Title: Streptomyces coelicolor hflX, GTPase HflX [O69972]

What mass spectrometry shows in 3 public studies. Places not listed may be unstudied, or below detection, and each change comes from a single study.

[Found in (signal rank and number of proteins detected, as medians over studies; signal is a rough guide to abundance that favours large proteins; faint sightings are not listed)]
  cultured cells	no. 720 of 1900 (2 studies, 600 to 850)

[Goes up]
  tetracycline (0.25 µg/ml, 2 h) vs untreated, in wild type — 70S ribosome fractions from wild-type Streptomyces coelicolor A3(2) cells — 8.3x (n=4)

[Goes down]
  wblC deletion vs wild type, both treated with tetracycline — 70S ribosome fractions from Streptomyces coelicolor A3(2) wblC deletion mutant cells vs 70S ribosome fractions from wild-type Streptomyces coelicolor A3(2) cells — 2.1x (n=4)